Title: At1g04190 (Tetratricopeptide repeat (TPR)-like superfamily protein), Arabidopsis thaliana

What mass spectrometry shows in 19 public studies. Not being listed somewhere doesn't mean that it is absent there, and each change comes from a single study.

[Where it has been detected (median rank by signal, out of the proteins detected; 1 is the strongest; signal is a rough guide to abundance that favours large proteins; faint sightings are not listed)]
  embryo [no. 1100 of 1900 (1 study)]
  root [no. 2600 of 7600 (3 studies, 1300 to 2700)]
  cultured cells [no. 2300 of 5100 (2 studies)]
  leaf [no. 2200 of 4300 (1 study)]
  cell suspension culture [no. 2300 of 4800 (1 study)]
  whole plant [no. 2600 of 5100 (2 studies, 2300 to 2900)]
  rosette [no. 2600 of 4000 (2 studies, 1700 to 3500)]
  leaf epidermis (Arabidopsis thaliana with Fusarium graminearum) [no. 2500 of 3600 (1 study)]
  seedling [no. 3000 of 5000 (7 studies, 1400 to 3500)]
  shoot [no. 3500 of 6100 (2 studies, 3200 to 3800)]

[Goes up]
  Arabidopsis thaliana suspension cell cultures | phosphate vs phosphate-starved | 1.8× (n=4)
  Arabidopsis thaliana suspension cell cultures | phosphite vs phosphate-starved | 1.7× (n=4)

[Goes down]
  Arabidopsis thaliana Col-0 plants | nitrogen starvation vs control with nitrogen | 7.8× (n=4)
  Arabidopsis thaliana plants | carbon starvation vs control with carbon, in atg5 knockout | quantified only in atg5 control (n=4)
  Arabidopsis thaliana plants | nitrogen starvation vs control with nitrogen, in atg5 knockout | 2.6× (n=4)
  Arabidopsis thaliana plants | nitrogen starvation vs control with nitrogen, in atg7 knockout | 6.1× (n=4)
  Arabidopsis thaliana plants | nitrogen starvation vs control with nitrogen, in atg8 nine-gene mutant | 4× (n=4)